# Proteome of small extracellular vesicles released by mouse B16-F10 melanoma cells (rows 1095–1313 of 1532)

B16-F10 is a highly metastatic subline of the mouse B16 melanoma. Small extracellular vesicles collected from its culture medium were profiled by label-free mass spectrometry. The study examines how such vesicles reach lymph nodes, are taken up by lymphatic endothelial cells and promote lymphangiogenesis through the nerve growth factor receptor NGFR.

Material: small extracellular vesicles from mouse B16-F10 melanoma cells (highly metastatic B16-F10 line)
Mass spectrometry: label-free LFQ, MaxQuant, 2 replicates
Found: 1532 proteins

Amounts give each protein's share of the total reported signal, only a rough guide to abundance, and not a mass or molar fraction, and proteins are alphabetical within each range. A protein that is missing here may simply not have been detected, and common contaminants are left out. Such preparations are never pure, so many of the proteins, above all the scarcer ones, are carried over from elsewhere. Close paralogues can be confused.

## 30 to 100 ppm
Aph1a – Gamma-secretase subunit APH-1A [Q8BVF7] | usual location: endoplasmic reticulum and Golgi
Arfip1 – Arfaptin-1 [G5E8V9] | usual location: Golgi
Atp5f1c – ATP synthase F(1) complex subunit gamma, mitochondrial [Q91VR2] | usual location: mitochondrion
Atp6v1c1 – V-type proton ATPase subunit C 1 [Q9Z1G3] | usual location: cytoplasmic vesicle and secretory vesicle
Cand1 – Cullin-associated NEDD8-dissociated protein 1 [Q6ZQ38] | usual location: cytoplasm and nucleus
Capn6 – Calpain-6 [O35646] | usual location: cytoplasm and perinuclear region
Cat – Catalase [P24270] | usual location: peroxisome
Ccdc69 – Coiled-coil domain-containing protein 69 [Q3TCJ8] | usual location: cytoplasm and cytoskeleton
Celf2 – CUGBP Elav-like family member 2 [Q9Z0H4] | usual location: nucleus and cytoplasm
Csnk1g1 – Casein kinase I isoform gamma-1 [Q8BTH8] | usual location: cytoplasm
Ctdsp2 – Carboxy-terminal domain RNA polymerase II polypeptide A small phosphatase 2 [Q8BX07] | usual location: nucleus
Cul5 – Cullin-5 [Q9D5V5] | usual location: nucleus
Daglb – Diacylglycerol lipase-beta [Q91WC9] | usual location: cell membrane
Ddost – Dolichyl-diphosphooligosaccharide--protein glycosyltransferase 48 kDa subunit [O54734] | usual location: endoplasmic reticulum
Dlgap4 – Disks large-associated protein 4 [B1AZP2] | usual location: membrane
Dusp3 – Dual specificity protein phosphatase 3 [Q9D7X3] | usual location: nucleus and cytoplasm
Eif3h – Eukaryotic translation initiation factor 3 subunit H [Q91WK2] | usual location: cytoplasm
Gsk3b – Glycogen synthase kinase-3 beta [Q9WV60] | usual location: cytoplasm and nucleus
Gstm2/Gstm4 – Glutathione S-transferase Mu 2 [P15626] | usual location: cytoplasm
Hspa1l – Heat shock 70 kDa protein 1-like [P16627]
Ide – Insulin-degrading enzyme [Q9JHR7] | usual location: cytoplasm and cytosol
Lgr4 – Leucine-rich repeat-containing G-protein coupled receptor 4 [A2ARI4] | usual location: cell membrane
Ltbr – Tumor necrosis factor receptor superfamily member 3 [P50284] | usual location: membrane
Mapk1 – Mitogen-activated protein kinase 1 [P63085] | usual location: cytoplasm and cytoskeleton
Mpp1 – 55 kDa erythrocyte membrane protein [P70290] | usual location: cell membrane and cell projection
Mtco2 – Cytochrome c oxidase subunit 2 [P00405] | usual location: mitochondrion
Pafah1b1 – Platelet-activating factor acetylhydrolase IB subunit beta [P63005] | usual location: cytoplasm and cytoskeleton
Parvb – Beta-parvin [Q9ES46] | usual location: cell junction and focal adhesion
Peli1 – E3 ubiquitin-protein ligase pellino homolog 1 [Q8C669] | usual location: chromosome
Psmd1 – 26S proteasome non-ATPase regulatory subunit 1 [Q3TXS7]
Psmd6 – 26S proteasome non-ATPase regulatory subunit 6 [Q99JI4]
Ptges3 – Prostaglandin E synthase 3 [Q9R0Q7] | usual location: cytoplasm
Ptma – Prothymosin alpha [P26350] | usual location: nucleus
Rab23 – Ras-related protein Rab-23 [P35288] | usual location: cell membrane and cytoplasm
Rnf128 – E3 ubiquitin-protein ligase RNF128 [Q9D304] | usual location: cytoplasm and endomembrane system
Rpl10a – Large ribosomal subunit protein uL1 [P53026] | usual location: cytoplasm
Rplp1 – Large ribosomal subunit protein P1 [P47955]
Rps27 – Small ribosomal subunit protein eS27 [Q6ZWU9] | usual location: cytoplasm and nucleus
Rsu1 – Ras suppressor protein 1 [Q01730]
Svil – Supervillin [Q8K4L3] | usual location: cell membrane and cytoplasm
Tmem104 – Transmembrane protein 104 [Q3TB48] | usual location: membrane
Tmem268 – Transmembrane protein 268 [Q8R239] | usual location: cell membrane
Vasp – Vasodilator-stimulated phosphoprotein [P70460] | usual location: cytoplasm and cytoskeleton
Zdhhc9 – Palmitoyltransferase ZDHHC9 [P59268] | usual location: endoplasmic reticulum and Golgi

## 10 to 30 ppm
Abcd3 – ATP-binding cassette sub-family D member 3 [P55096] | usual location: peroxisome
Abcf2 – ATP-binding cassette sub-family F member 2 [Q99LE6]
Abcg2 – Broad substrate specificity ATP-binding cassette transporter ABCG2 [Q7TMS5] | usual location: cell membrane and apical cell membrane
Actr1a – Alpha-centractin [P61164] | usual location: cytoplasm and cytoskeleton
Adam12 – Disintegrin and metalloproteinase domain-containing protein 12 [Q61824] | usual location: membrane
Adamts4 – A disintegrin and metalloproteinase with thrombospondin motifs 4 [Q8BNJ2] | usual location: secreted and extracellular space
Adgra3 – Adhesion G protein-coupled receptor A3 [Q7TT36] | usual location: membrane
Adsl – Adenylosuccinate lyase [P54822]
Afdn – Afadin [Q9QZQ1] | usual location: cell junction and adherens junction
Ahcyl2 – Putative adenosylhomocysteinase 3 [Q68FL4] | usual location: cytoplasm and microsome
Ahsa1 – Activator of 90 kDa heat shock protein ATPase homolog 1 [Q8BK64] | usual location: cytoplasm and cytosol
Akt1 – RAC-alpha serine/threonine-protein kinase [P31750] | usual location: cytoplasm and nucleus
Aldh1a1 – Aldehyde dehydrogenase 1A1 [P24549] | usual location: cytoplasm and cytosol
Ap1b1 – AP-1 complex subunit beta-1 [O35643] | usual location: cytoplasmic vesicle and clathrin-coated vesicle membrane
Arhgap1 – Rho GTPase-activating protein 1 [Q5FWK3] | usual location: cytoplasm
Asah2 – Neutral ceramidase [Q9JHE3] | usual location: cell membrane and membrane raft
Atp5mc3/Atp5mc1 – ATP synthase F(0) complex subunit C3, mitochondrial [P56384] | usual location: mitochondrion
Atp6v1d – V-type proton ATPase subunit D [P57746] | usual location: membrane and cytoplasmic vesicle
Atxn10 – Ataxin-10 [P28658] | usual location: cytoplasm and perinuclear region
Bag6 – Large proline-rich protein BAG6 [Q9Z1R2] | usual location: cytoplasm and cytosol
Bax – Apoptosis regulator BAX [Q07813] | usual location: mitochondrion and cytoplasm
Bpnt1 – 3'(2'),5'-bisphosphate nucleotidase 1 [Q9Z0S1]
Calcoco1 – Calcium-binding and coiled-coil domain-containing protein 1 [Q8CGU1] | usual location: cytoplasm and nucleus
Camk2d – Calcium/calmodulin-dependent protein kinase type II subunit delta [Q6PHZ2] | usual location: cell membrane and sarcolemma
Cav1 – Caveolin-1 [P49817] | usual location: Golgi and cell membrane
Cbr1 – Carbonyl reductase [NADPH] 1 [P48758] | usual location: cytoplasm
Cd47 – Leukocyte surface antigen CD47 [Q61735] | usual location: cell membrane
Cnn3 – Calponin-3 [Q9DAW9]
Cnp – 2',3'-cyclic-nucleotide 3'-phosphodiesterase [P16330] | usual location: membrane and melanosome
Cntn1 – Contactin-1 [P12960] | usual location: cell membrane
Cpne2 – Copine-2 [P59108] | usual location: cytoplasm and nucleus
Crim1 – Cysteine-rich motor neuron 1 protein [Q9JLL0] | usual location: membrane
Crk – Adapter molecule crk [Q64010] | usual location: cytoplasm and cell membrane
Crkl – Crk-like protein [P47941]
Cryab – Alpha-crystallin B chain [P23927] | usual location: cytoplasm and cytosol
Csnk1d – Casein kinase I isoform delta [Q9DC28] | usual location: cytoplasm and nucleus
Ddx1 – ATP-dependent RNA helicase DDX1 [Q91VR5] | usual location: nucleus and cytoplasm
Dlat – Dihydrolipoyllysine-residue acetyltransferase component of pyruvate dehydrogenase complex, mitochondrial [Q8BMF4] | usual location: mitochondrion
Dld – Dihydrolipoyl dehydrogenase, mitochondrial [O08749] | usual location: mitochondrion and nucleus
Dnajc13 – DnaJ heat shock protein family (Hsp40) member C13 [G3X922]
Dnm2 – Dynamin-2 [P39054] | usual location: cytoplasm and cytoskeleton
Dync1i2 – Cytoplasmic dynein 1 intermediate chain 2 [O88487] | usual location: cytoplasm and cytoskeleton
Eif3a – Eukaryotic translation initiation factor 3 subunit A [P23116] | usual location: cytoplasm and cytoskeleton
Eif3b – Eukaryotic translation initiation factor 3 subunit B [Q8JZQ9] | usual location: cytoplasm and stress granule
Eif3d – Eukaryotic translation initiation factor 3 subunit D [O70194] | usual location: cytoplasm
Eml2 – Echinoderm microtubule-associated protein-like 2 [Q7TNG5] | usual location: cytoplasm and cytoskeleton
Enpp5 – Ectonucleotide pyrophosphatase/phosphodiesterase family member 5 [Q9EQG7] | usual location: secreted and membrane
Epb41l5 – Band 4.1-like protein 5 [Q8BGS1] | usual location: cytoplasm and cell junction
Etfa – Electron transfer flavoprotein subunit alpha, mitochondrial [Q99LC5] | usual location: mitochondrion
F13a1 – Coagulation factor XIII A chain [Q8BH61] | usual location: cytoplasm and secreted
FAM120A – Constitutive coactivator of PPAR-gamma-like protein 1 [Q6A0A9] | usual location: cytoplasm and cell membrane
Fdps – Farnesyl pyrophosphate synthase [Q920E5] | usual location: cytoplasm
Fmod – Fibromodulin [P50608] | usual location: secreted and extracellular space
Fus – RNA-binding protein FUS [P56959] | usual location: nucleus
Gamt – Guanidinoacetate N-methyltransferase [O35969] | usual location: cell projection and microvillus
Gba1 – Lysosomal acid glucosylceramidase [P17439] | usual location: lysosome
Glod4 – Glyoxalase domain-containing protein 4 [Q9CPV4] | usual location: mitochondrion
Glt8d1 – Glycosyltransferase 8 domain-containing protein 1 [Q6NSU3] | usual location: membrane
Glud1 – Glutamate dehydrogenase 1, mitochondrial [P26443] | usual location: mitochondrion and endoplasmic reticulum
Gpc1 – Glypican-1 [Q9QZF2] | usual location: cell membrane and endosome
Gpr107 – Protein GPR107 [Q8BUV8] | usual location: cell membrane and Golgi
Gspt1 – Eukaryotic peptide chain release factor GTP-binding subunit ERF3A [Q8R050]
Guf1 – Translation factor Guf1, mitochondrial [Q8C3X4] | usual location: mitochondrion
H2az2/H2az1 – Histone H2A.V [Q3THW5] | usual location: nucleus and chromosome
Hadha – Trifunctional enzyme subunit alpha, mitochondrial [Q8BMS1] | usual location: mitochondrion
Hadhb – Trifunctional enzyme subunit beta, mitochondrial [Q99JY0] | usual location: mitochondrion and endoplasmic reticulum
Hnrnpf – Heterogeneous nuclear ribonucleoprotein F [Q9Z2X1] | usual location: nucleus and nucleoplasm
Hnrnpl – Heterogeneous nuclear ribonucleoprotein L [Q8R081] | usual location: nucleus and nucleoplasm
Immt – MICOS complex subunit Mic60 [Q8CAQ8] | usual location: mitochondrion
Ipo5 – Importin-5 [Q8BKC5] | usual location: cytoplasm and nucleus
Irgm1 [Q5NCB5]
Josd1 – Josephin-1 [Q9DBJ6] | usual location: cell membrane and cytoplasm
Kcnab2 – Voltage-gated potassium channel subunit beta-2 [P62482] | usual location: cytoplasm and membrane
Kif20a – Kinesin-like protein KIF20A [P97329] | usual location: Golgi and cytoplasm
Kras – GTPase KRas [P32883] | usual location: cell membrane and endomembrane system
Lars1 – Leucine--tRNA ligase, cytoplasmic [Q8BMJ2] | usual location: cytoplasm
Lgals9 – Galectin-9 [O08573] | usual location: cytoplasm and nucleus
Lima1 – LIM domain and actin-binding protein 1 [Q9ERG0] | usual location: cytoplasm and cell junction
Lrrc57 – Leucine-rich repeat-containing protein 57 [Q9D1G5] | usual location: membrane
Lta4h – Leukotriene A-4 hydrolase [P24527] | usual location: cytoplasm
Macroh2a1/Macroh2a2 – Core histone macro-H2A.1 [Q9QZQ8] | usual location: nucleus and chromosome
Mapre1 – Microtubule-associated protein RP/EB family member 1 [Q61166] | usual location: cytoplasm and cytoskeleton
Mcoln1 – Mucolipin-1 [Q99J21] | usual location: late endosome membrane and lysosome
Mfsd6 – Major facilitator superfamily domain-containing protein 6 [D3Z183]
Mrc2 – C-type mannose receptor 2 [Q64449] | usual location: membrane
Mybbp1a – Myb-binding protein 1A [Q7TPV4] | usual location: nucleus and nucleolus
Myom3 – Myomesin-3 [A2ABU4] | usual location: cytoplasm and myofibril
Naca – Nascent polypeptide-associated complex subunit alpha [Q60817] | usual location: cytoplasm and nucleus
Nagpa – N-acetylglucosamine-1-phosphodiester alpha-N-acetylglucosaminidase [Q8BJ48] | usual location: Golgi
Nans – N-acetylneuraminate-9-phosphate synthase [Q99J77] | usual location: cytoplasm
Nap1l4 – Nucleosome assembly protein 1-like 4 [Q78ZA7] | usual location: nucleus and cytoplasm
Napg – Gamma-soluble NSF attachment protein [Q9CWZ7] | usual location: membrane and Golgi
Nedd8 – Ubiquitin-like protein NEDD8 [P29595] | usual location: nucleus
Nid1 – Nidogen-1 [P10493] | usual location: secreted and extracellular space
Nsfl1c – NSFL1 cofactor p47 [Q9CZ44] | usual location: nucleus and Golgi
Nus1 – Dehydrodolichyl diphosphate synthase complex subunit Nus1 [Q99LJ8] | usual location: endoplasmic reticulum
Nutf2 – Nuclear transport factor 2 [P61971] | usual location: cytoplasm and cytosol
Ogdh – 2-oxoglutarate dehydrogenase complex component E1 [Q60597] | usual location: mitochondrion and nucleus
Ola1 – Obg-like ATPase 1 [Q9CZ30] | usual location: cytoplasm and nucleus
Otub1 – Ubiquitin thioesterase OTUB1 [Q7TQI3] | usual location: cytoplasm
Pa2g4 – Proliferation-associated protein 2G4 [P50580] | usual location: cytoplasm and nucleus
Pacc1 – Proton-activated chloride channel [Q9D771] | usual location: cell membrane
Paics – Bifunctional phosphoribosylaminoimidazole carboxylase/phosphoribosylaminoimidazole succinocarboxamide synthetase [Q9DCL9]
Parp12 – Protein mono-ADP-ribosyltransferase PARP12 [Q8BZ20] | usual location: nucleus and Golgi
Pcdh7 – Protocadherin 7 [A2RS43]
Pfas – Phosphoribosylformylglycinamidine synthase [Q5SUR0] | usual location: cytoplasm
Pfkp – ATP-dependent 6-phosphofructokinase, platelet type [Q9WUA3] | usual location: cytoplasm
Pgrmc1 – Membrane-associated progesterone receptor component 1 [O55022] | usual location: microsome membrane and endoplasmic reticulum
Picalm – Phosphatidylinositol-binding clathrin assembly protein [Q7M6Y3] | usual location: cell membrane and membrane
Plpp1 – Phospholipid phosphatase 1 [Q61469] | usual location: cell membrane and apical cell membrane
Plxnb1 – Plexin-B1 [Q8CJH3] | usual location: cell membrane
Ppa1 – Inorganic pyrophosphatase [Q9D819] | usual location: cytoplasm
Ppid – Peptidyl-prolyl cis-trans isomerase D [Q9CR16] | usual location: cytoplasm and nucleus
Ppp2r2a – Serine/threonine-protein phosphatase 2A 55 kDa regulatory subunit B alpha isoform [Q6P1F6]
Prep – Prolyl endopeptidase [Q9QUR6] | usual location: cytoplasm
Prmt1/Prmt8 – Protein arginine N-methyltransferase 1 [Q9JIF0] | usual location: nucleus and nucleoplasm
Prss23 – Serine protease 23 [Q9D6X6] | usual location: secreted
Psen2 – Presenilin-2 [Q61144] | usual location: endoplasmic reticulum and Golgi
Psma3 – Proteasome subunit alpha type-3 [O70435] | usual location: cytoplasm and nucleus
Psma6 – Proteasome subunit alpha type-6 [Q9QUM9] | usual location: cytoplasm and nucleus
Psmb3 – Proteasome subunit beta type-3 [Q9R1P1] | usual location: cytoplasm and nucleus
Psmb5 – Proteasome subunit beta type-5 [O55234] | usual location: cytoplasm and nucleus
Psmd13 – 26S proteasome non-ATPase regulatory subunit 13 [Q9WVJ2]
Rab33b – Ras-related protein Rab-33B [O35963] | usual location: Golgi and preautophagosomal structure membrane
Rad23b – UV excision repair protein RAD23 homolog B [P54728] | usual location: nucleus and cytoplasm
Rars1 – Arginine--tRNA ligase, cytoplasmic [Q9D0I9] | usual location: cytoplasm and cytosol
Relt – Tumor necrosis factor receptor superfamily member 19L [Q8BX43] | usual location: cell membrane and cytoplasm
Rheb – GTP-binding protein Rheb [Q921J2] | usual location: endomembrane system and lysosome
Rhoc – Rho-related GTP-binding protein RhoC [Q62159] | usual location: cell membrane and cleavage furrow
RO60 – RNA-binding protein Ro60 [O08848] | usual location: cytoplasm
Rp2 – Protein XRP2 [Q9EPK2] | usual location: cell membrane and cell projection
Rpl30 – Large ribosomal subunit protein eL30 [P62889] | usual location: cytoplasm
Rpl35 – Large ribosomal subunit protein uL29 [Q6ZWV7] | usual location: cytoplasm
Rps12 – Small ribosomal subunit protein eS12 [P63323] | usual location: nucleus and nucleolus
Rps5 – Small ribosomal subunit protein uS7 [P97461] | usual location: cytoplasm and nucleus
Rras – Ras-related protein R-Ras [P10833] | usual location: cell membrane
S100a10 – Protein S100-A10 [P08207]
Sar1a/Sar1b – Small COPII coat GTPase SAR1A [P36536] | usual location: endoplasmic reticulum and Golgi
Sec23b – Protein transport protein Sec23B [Q9D662] | usual location: cytoplasmic vesicle and copii-coated vesicle membrane
Slc35f6 – Solute carrier family 35 member F6 [Q8VE96] | usual location: mitochondrion and lysosome
Slc36a1 – Proton-coupled amino acid transporter 1 [Q8K4D3] | usual location: cell membrane and apical cell membrane
Slc9a8 – Sodium/hydrogen exchanger 8 [Q8R4D1] | usual location: Golgi and endosome
Snrpd3 – Small nuclear ribonucleoprotein Sm D3 [P62320] | usual location: cytoplasm and cytosol
Sntb2 – Beta-2-syntrophin [Q61235] | usual location: membrane and cytoplasmic vesicle
Sord – Sorbitol dehydrogenase [Q64442] | usual location: mitochondrion and cell projection
Spr – Sepiapterin reductase [Q64105] | usual location: cytoplasm
Srebf1 – Sterol regulatory element-binding protein 1 [Q9WTN3] | usual location: endoplasmic reticulum and Golgi
Ssb – Lupus La protein homolog [P32067] | usual location: nucleus
St3gal4 – CMP-N-acetylneuraminate-beta-galactosamide-alpha-2,3-sialyltransferase 4 [Q91Y74] | usual location: Golgi
Syngr2 – Synaptogyrin-2 [O55101] | usual location: cytoplasmic vesicle membrane and cytoplasmic vesicle
Sypl1 – Synaptophysin like 1 [D6RFU9]
Tacc1 – Transforming acidic coiled-coil-containing protein 1 [Q6Y685] | usual location: cytoplasm and nucleus
Tmed4 – Transmembrane emp24 domain-containing protein 4 [Q8R1V4] | usual location: endoplasmic reticulum
Tmem192 – Transmembrane protein 192 [Q9CXT7] | usual location: lysosome and late endosome
Tmem198b – Transmembrane protein 198 [Q8CFU0]
Tmem63a – Mechanosensitive cation channel TMEM63A [Q91YT8] | usual location: lysosome and early endosome membrane
Tmem67 – Meckelin [Q8BR76] | usual location: cell membrane and endoplasmic reticulum
Tnxb – Tenascin XB [E9Q2T3]
Tom1l2 – TOM1-like protein 2 [Q5SRX1]
Trip11 – Thyroid hormone receptor interactor 11 [E9Q512]
Tubb4a – Tubulin beta-4A chain [Q9D6F9] | usual location: cytoplasm and cytoskeleton
Tufm – Elongation factor Tu, mitochondrial [Q8BFR5] | usual location: mitochondrion
Txnrd1 – Thioredoxin reductase 1, cytoplasmic [Q9JMH6] | usual location: cytoplasm
Ube2k – Ubiquitin-conjugating enzyme E2 K [P61087] | usual location: cytoplasm
Ubr4 – E3 ubiquitin-protein ligase UBR4 [A2AN08] | usual location: cytoplasm and cytoskeleton
Ulk3 – Serine/threonine-protein kinase ULK3 [Q3U3Q1] | usual location: cytoplasm
Unc5b – Netrin receptor UNC5B [Q8K1S3] | usual location: cell membrane and membrane raft
Usp9x – Ubiquitin carboxyl-terminal hydrolase 9X [P70398] | usual location: cytoplasm and cytosol
Utrn – Utrophin [E9Q6R7]
Vapa – Vesicle-associated membrane protein-associated protein A [Q9WV55] | usual location: endoplasmic reticulum and cell membrane
Wasf2 – Actin-binding protein WASF2 [Q8BH43] | usual location: cytoplasm and cytoskeleton
Xpnpep1 – Xaa-Pro aminopeptidase 1 [Q6P1B1] | usual location: cytoplasm and cytosol
Xpr1 – Solute carrier family 53 member 1 [Q9Z0U0] | usual location: cell membrane
Zdhhc13 – Palmitoyltransferase ZDHHC13 [Q9CWU2] | usual location: Golgi and cytoplasmic vesicle membrane
Zfyve16 – Zinc finger FYVE domain-containing protein 16 [Q80U44] | usual location: cytoplasm and early endosome membrane